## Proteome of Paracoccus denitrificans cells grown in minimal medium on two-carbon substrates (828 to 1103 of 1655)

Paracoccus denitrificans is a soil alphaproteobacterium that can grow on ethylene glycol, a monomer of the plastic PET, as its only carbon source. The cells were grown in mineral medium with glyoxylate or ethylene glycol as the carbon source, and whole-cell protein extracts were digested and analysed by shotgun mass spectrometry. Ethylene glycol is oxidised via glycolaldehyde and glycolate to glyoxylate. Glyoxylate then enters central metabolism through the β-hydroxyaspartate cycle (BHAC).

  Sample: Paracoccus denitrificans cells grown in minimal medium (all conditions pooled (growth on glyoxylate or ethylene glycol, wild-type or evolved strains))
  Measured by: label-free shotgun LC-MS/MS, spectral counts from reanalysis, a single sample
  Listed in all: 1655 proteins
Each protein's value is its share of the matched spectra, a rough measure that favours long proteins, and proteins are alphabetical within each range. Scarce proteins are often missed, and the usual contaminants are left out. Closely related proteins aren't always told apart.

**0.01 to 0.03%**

| gene name | protein name |
| --- | --- |
| ade | Adenine deaminase |
| argC | N-acetyl-gamma-glutamyl-phosphate reductase |
| aroE | Shikimate dehydrogenase (NADP(+)) |
| cobB | Hydrogenobyrinate a,c-diamide synthase |
| cobT | Nicotinate-nucleotide--dimethylbenzimidazole phosphoribosyltransferase |
| dapA | 4-hydroxy-tetrahydrodipicolinate synthase |
| ddl | D-alanine--D-alanine ligase |
| dnaG | DNA primase |
| dnaJ | Chaperone protein DnaJ |
| efp | Elongation factor P |
| engB | Probable GTP-binding protein EngB |
| fabZ | 3-hydroxyacyl-[acyl-carrier-protein] dehydratase FabZ |
| folE2 | GTP cyclohydrolase FolE2 |
| glyQ | Glycine--tRNA ligase alpha subunit |
| gmk | Guanylate kinase |
| hemA | 5-aminolevulinate synthase |
| hisB | Imidazoleglycerol-phosphate dehydratase |
| hslV | ATP-dependent protease subunit HslV |
| htpX | Protease HtpX homolog |
| ispH | 4-hydroxy-3-methylbut-2-enyl diphosphate reductase |
| lipA | Lipoyl synthase |
| metAA | Homoserine O-acetyltransferase |
| msrA | Peptide methionine sulfoxide reductase MsrA |
| murI | Glutamate racemase |
| nuoH | NADH-quinone oxidoreductase subunit H |
| nuoN | NADH-quinone oxidoreductase subunit N |
| obg | GTPase Obg |
| panB | 3-methyl-2-oxobutanoate hydroxymethyltransferase |
| panC | Pantothenate synthetase |
| Pden_0006 | Chromosome partitioning protein ParA |
| Pden_0027 | 40-residue YVTN family beta-propeller repeat protein |
| Pden_0033 | Binding-protein-dependent transport systems inner membrane component |
| Pden_0038 | Thiamine-phosphate diphosphorylase |
| Pden_0048 | AMP-dependent synthetase and ligase |
| Pden_0072 | CHAD domain containing protein |
| Pden_0196 | Short-chain dehydrogenase/reductase SDR |
| Pden_0230 | Luciferase family protein |
| Pden_0232 | Transcriptional regulator, TetR family |
| Pden_0239 | Extracellular solute-binding protein, family 5 |
| Pden_0295 | Transcriptional regulator, MarR family |
| Pden_0318 | Transcriptional regulator, GntR family |
| Pden_0443 | IrrE N-terminal-like domain-containing protein |
| Pden_0531 | Nitrogen-fixing NifU domain protein |
| Pden_0535 | 5-bromo-4-chloroindolyl phosphate hydrolysis protein |
| Pden_0537 | Peptidoglycan-binding domain 1 protein |
| Pden_0544 | Dihydropteroate synthase |
| Pden_0585 | Peptidoglycan glycosyltransferase |
| Pden_0617 | phosphoglycolate phosphatase |
| Pden_0626 | OmpA/MotB domain protein |
| Pden_0644 | Alpha/beta-hydrolase family protein |
| Pden_0652 | Aminotransferase |
| Pden_0653 | Transcriptional regulator, AsnC family |
| Pden_0660 | Glutathione hydrolase proenzyme |
| Pden_0680 | Transcriptional regulator, GntR family |
| Pden_0700 | Multisubunit potassium/proton antiporter, PhaE subunit |
| Pden_0828 | Hydratase/decarboxylase |
| Pden_0892 | YceI family protein |
| Pden_0896 | DUF4167 domain-containing protein |
| Pden_0913 | Homogentisate 1,2-dioxygenase |
| Pden_0929 | Exodeoxyribonuclease III |
| Pden_0932 | 3-hydroxybutyrate dehydrogenase |
| Pden_0938 | Aminotransferase |
| Pden_0940 | Transcriptional regulator, LysR family |
| Pden_0945 | Substrate-binding region of ABC-type glycine betaine transport system |
| Pden_0950 | Fervidolysin, Serine peptidase, MEROPS family S08A |
| Pden_0959 | Phasin |
| Pden_1044 | Glucose-methanol-choline oxidoreductase |
| Pden_1060 | Glyceraldehyde-3-phosphate dehydrogenase, type I |
| Pden_1093 | Putative transcriptional regulator, XRE family |
| Pden_1108 | 3-methylmercaptopropionyl-CoA ligase |
| Pden_1246 | DUF1190 domain-containing protein |
| Pden_1249 | Binding-protein-dependent transport systems inner membrane component |
| Pden_1254 | Aldehyde dehydrogenase |
| Pden_1277 | Uracil-xanthine permease |
| Pden_1290 | Orn/DAP/Arg decarboxylase 2 |
| Pden_1292 | AMP-dependent synthetase and ligase |
| Pden_1309 | ETC complex I subunit conserved region |
| Pden_1346 | Methylisocitrate lyase |
| Pden_1390 | Bax inhibitor-1/YccA family protein |
| Pden_1397 | L-glutamine synthetase |
| Pden_1524 | Putative chromosome segregation SMC protein |
| Pden_1561 | Riboflavin biosynthesis protein RibD |
| Pden_1565 | TRAP transporter small permease protein |
| Pden_1682 | Monosaccharide ABC transporter membrane protein, CUT2 family |
| Pden_1715 | Amino acid/amide ABC transporter ATP-binding protein 2, HAAT family |
| Pden_1716 | Amino acid/amide ABC transporter ATP-binding protein 1, HAAT family |
| Pden_1722 | Transcriptional regulator, GntR family |
| Pden_1747 | ABC transporter related protein |
| Pden_1752 | coproporphyrinogen oxidase |
| Pden_1753 | Lipoprotein |
| Pden_1755 | 16S rRNA m(2)G 1207 methyltransferase |
| Pden_1763 | Nucleoside ABC transporter ATP-binding protein |
| Pden_1781 | Efflux pump membrane transporter |
| Pden_1791 | dTTP/UTP pyrophosphatase |
| Pden_1808 | Cytochrome c, class I |
| Pden_1817 | N-acetylmuramoyl-L-alanine amidase |
| Pden_1818 | Aminotransferase |
| Pden_1819 | DSBA oxidoreductase |
| Pden_1833 | Peptidase M19, renal dipeptidase |
| Pden_1834 | Glutathione S-transferase, C-terminal domain |
| Pden_1855 | ABC transporter related protein |
| Pden_1864 | Putative transcriptional regulator, MerR family |
| Pden_1866 | Condensin subunit ScpB |
| Pden_1869 | Sporulation domain protein |
| Pden_1875 | BolA family protein |
| Pden_1899 | Substrate-binding region of ABC-type glycine betaine transport system |
| Pden_1917 | Peptidyl-prolyl cis-trans isomerase |
| Pden_1942 | SH3-like domain-containing protein |
| Pden_1949 | Putative L-sorbosone dehydrogenase |
| Pden_1960 | DUF2948 family protein |
| Pden_1980 | Molybdopterin binding domain |
| Pden_1989 | AFG1-family ATPase |
| Pden_2015 | 1-acyl-sn-glycerol-3-phosphate acyltransferase |
| Pden_2037 | Membrane fusion protein (MFP) family protein |
| Pden_2061 | DNA (cytosine-5-)-methyltransferase |
| Pden_2085 | WYL domain-containing protein |
| Pden_2087 | ATP-binding protein |
| Pden_2095 | DSBA oxidoreductase |
| Pden_2103 | Ureidoglycolate hydrolase |
| Pden_2119 | Glucose-1-phosphate thymidylyltransferase |
| Pden_2187 | D-lactate dehydrogenase (cytochrome) |
| Pden_2209 | Transcriptional regulator, AsnC family |
| Pden_2232 | NADH dehydrogenase subunit M |
| Pden_2233 | NADH dehydrogenase subunit L |
| Pden_2235 | NADH-quinone oxidoreductase subunit J |
| Pden_2256 | DNA alkylation repair protein |
| Pden_2311 | Short-chain dehydrogenase/reductase SDR |
| Pden_2315 | Mammalian cell entry related domain protein |
| Pden_2318 | HTH-type transcriptional regulator MetR |
| Pden_2322 | Transcriptional regulator, AsnC family |
| Pden_2325 | Glutathione-dependent peroxiredoxin |
| Pden_2327 | DUF1428 domain-containing protein |
| Pden_2333 | DUF4202 domain-containing protein |
| Pden_2352 | histidine kinase |
| Pden_2353 | GfdT |
| Pden_2371 | Thioredoxin domain |
| Pden_2515 | AMP nucleosidase |
| Pden_2518 | Iojap-like protein |
| Pden_2527 | Cob(II)yrinic acid a,c-diamide reductase |
| Pden_2528 | YdhG-like domain-containing protein |
| Pden_2529 | Corrinoid adenosyltransferase |
| Pden_2534 | Precorrin-8X methylmutase |
| Pden_2536 | Precorrin-3 methyltransferase |
| Pden_2538 | Precorrin-6y C5,15-methyltransferase (Decarboxylating), CbiE subunit |
| Pden_2542 | Precorrin-6A synthase [deacetylating] |
| Pden_2549 | Corrinoid adenosyltransferase |
| Pden_2573 | Hsp33 protein |
| Pden_2578 | L,D-TPase catalytic domain-containing protein |
| Pden_2581 | ErfK/YbiS/YcfS/YnhG family protein |
| Pden_2588 | Transcriptional regulator, MarR family |
| Pden_2598 | Parvulin-like PPIase |
| Pden_2601 | Transcriptional regulator, MarR family |
| Pden_2608 | KpsF/GutQ family protein |
| Pden_2619 | Transcriptional regulator, DeoR family |
| Pden_2621 | Transcriptional regulator, LacI family |
| Pden_2655 | Acriflavin resistance protein |
| Pden_2667 | Molybdate ABC transporter, ATPase subunit |
| Pden_2669 | Outer membrane lipoprotein carrier protein LolA |
| Pden_2675 | Secretion protein HlyD family protein |
| Pden_2686 | DUF2125 domain-containing protein |
| Pden_2709 | Saccharopine dehydrogenase |
| Pden_2716 | DUF3035 domain-containing protein |
| Pden_2720 | Fmu (Sun) domain protein |
| Pden_2725 | Thioesterase domain-containing protein |
| Pden_2726 | Protein-L-isoaspartate O-methyltransferase |
| Pden_2753 | 5-carboxymethyl-2-hydroxymuconate delta-isomerase |
| Pden_2758 | Uncharacterized protein |
| Pden_2766 | Secreted periplasmic protein |
| Pden_2769 | Glutathione S-transferase, N-terminal domain |
| Pden_2785 | FxsA cytoplasmic membrane protein |
| Pden_2793 | Thioredoxin |
| Pden_2812 | Transcriptional regulator, BadM/Rrf2 family |
| Pden_2820 | RNA polymerase sigma factor |
| Pden_2832 | Rieske (2Fe-2S) domain protein |
| Pden_2843 | GCN5-related N-acetyltransferase |
| Pden_2857 | Formate dehydrogenase beta subunit |
| Pden_2864 | Thioesterase superfamily protein |
| Pden_2867 | Transcriptional regulator, MerR family |
| Pden_2905 | Short chain enoyl-CoA hydratase |
| Pden_2907 | Acetyl-CoA acetyltransferase |
| Pden_2908 | Short-chain dehydrogenase/reductase SDR |
| Pden_2909 | AMP-dependent synthetase and ligase |
| Pden_2957 | Oxidoreductase domain protein |
| Pden_2959 | Serine aminopeptidase S33 domain-containing protein |
| Pden_2963 | C4-dicarboxylate transport sensor protein DctB |
| Pden_2982 | ABC transporter related protein |
| Pden_3038 | Choline/carnitine/betaine transporter |
| Pden_3047 | Transcriptional regulator, MarR family |
| Pden_3115 | HlyC/CorC family transporter |
| Pden_3510 | Pirin domain protein |
| Pden_3569 | Formamidase |
| Pden_3574 | Amino acid/amide ABC transporter substrate-binding protein, HAAT family |
| Pden_3621 | Flavin reductase like domain-containing protein |
| Pden_3625 | AAA ATPase |
| Pden_3659 | inorganic diphosphatase |
| Pden_3689 | Alanine racemase |
| Pden_3702 | Glutamate--putrescine ligase |
| Pden_3705 | Amino acid ABC transporter substrate-binding protein, PAAT family |
| Pden_3709 | ADP/GDP-polyphosphate phosphotransferase |
| Pden_3714 | Short-chain dehydrogenase/reductase SDR |
| Pden_3743 | Uncharacterized protein |
| Pden_3788 | Lipopolysaccharide assembly protein A domain-containing protein |
| Pden_3797 | Transcriptional regulator, RpiR family |
| Pden_3809 | Delta-aminolevulinic acid dehydratase |
| Pden_3862 | MscS Mechanosensitive ion channel |
| Pden_3887 | Chromosome partitioning protein |
| Pden_3888 | Transcriptional regulator, Fis family |
| Pden_3901 | ATPase associated with various cellular activities, AAA_3 |
| Pden_3915 | 5-hydroxyisourate hydrolase |
| Pden_3940 | Colicin V production protein |
| Pden_3998 | Zinc metalloprotease |
| Pden_4001 | Purine nucleosidase |
| Pden_4003 | 3-hydroxyisobutyrate dehydrogenase |
| Pden_4015 | Linocin_M18 bacteriocin protein |
| Pden_4043 | ErfK/YbiS/YcfS/YnhG family protein |
| Pden_4101 | GCN5-related N-acetyltransferase |
| Pden_4122 | TRAP dicarboxylate transporter, DctP subunit |
| Pden_4126 | Trk system potassium uptake protein TrkA |
| Pden_4174 | Transcriptional regulator, DeoR family |
| Pden_4178 | Mannitol ABC transporter ATP-binding protein / sorbitol ABC transporter ATP-binding protein |
| Pden_4249 | Sodium:dicarboxylate symporter |
| Pden_4257 | Molybdopterin dehydrogenase, FAD-binding protein |
| Pden_4258 | Xanthine dehydrogenase, molybdenum binding subunit apoprotein / Xanthine oxidase |
| Pden_4300 | DUF1223 domain-containing protein |
| Pden_4313 | GCN5-related N-acetyltransferase |
| Pden_4326 | Phosphate-specific transport system accessory protein PhoU |
| Pden_4327 | Phosphate ABC transporter ATP-binding protein, PhoT family |
| Pden_4401 | Uncharacterized protein UPF0065 |
| Pden_4402 | DUF112 domain-containing protein |
| Pden_4498 | ATPase |
| Pden_4546 | TRAP dicarboxylate transporter-DctP subunit |
| Pden_4548 | Aldehyde dehydrogenase |
| Pden_4660 | ABC transporter related protein |
| Pden_4667 | Amino acid ABC transporter substrate-binding protein, PAAT family |
| Pden_4672 | Transcriptional regulator, GntR family |
| Pden_4684 | Butyryl-CoA:acetate CoA transferase |
| Pden_4690 | Phosphatidyl-N-methylethanolamine N-methyltransferase |
| Pden_4701 | Transcriptional regulator, ArsR family |
| Pden_4709 | Twin-arginine translocation pathway signal |
| Pden_4743 | Peptidoglycan-binding domain 1 protein |
| Pden_4764 | histidine kinase |
| Pden_4771 | Monosaccharide ABC transporter substrate-binding protein, CUT2 family |
| Pden_4794 | Amino acid/amide ABC transporter ATP-binding protein 1, HAAT family |
| Pden_4802 | Transcriptional regulator, TetR family |
| Pden_4816 | TRAP C4-dicarboxylate transport system permease DctM subunit |
| Pden_4818 | Transcriptional regulator, IclR family |
| Pden_4819 | Thiolase |
| Pden_4957 | Transcriptional regulator, AsnC family |
| Pden_4979 | Nif-specific regulatory protein |
| Pden_5023 | NAD-dependent epimerase/dehydratase |
| Pden_5044 | Aldo/keto reductase |
| Pden_5098 | Amino acid/amide ABC transporter ATP-binding protein 1, HAAT family |
| Pden_5099 | Amino acid/amide ABC transporter ATP-binding protein 2, HAAT family |
| pgi | Glucose-6-phosphate isomerase |
| prfA | Peptide chain release factor 1 |
| purE | N5-carboxyaminoimidazole ribonucleotide mutase |
| purM | Phosphoribosylformylglycinamidine cyclo-ligase |
| pyrF | Orotidine 5'-phosphate decarboxylase |
| ribH | 6,7-dimethyl-8-ribityllumazine synthase |
| rnc | Ribonuclease 3 |
| rph | Ribonuclease PH |
| rpsU | Small ribosomal subunit protein bS21 |
| ruvA | Holliday junction branch migration complex subunit RuvA |
| ruvB | Holliday junction branch migration complex subunit RuvB |
| selA | L-seryl-tRNA(Sec) selenium transferase |
| thiG | Thiazole synthase |
| tolQ | Tol-Pal system protein TolQ |
| tpiA | Triosephosphate isomerase |
| trmFO | Methylenetetrahydrofolate--tRNA-(uracil-5-)-methyltransferase TrmFO |
| trpA | Tryptophan synthase alpha chain |
| trpC | Indole-3-glycerol phosphate synthase |
| trpD | Anthranilate phosphoribosyltransferase |
| ubiG | Ubiquinone biosynthesis O-methyltransferase |
| xerC | Tyrosine recombinase XerC |
| xseA | Exodeoxyribonuclease 7 large subunit |
| ydiU | Protein nucleotidyltransferase YdiU |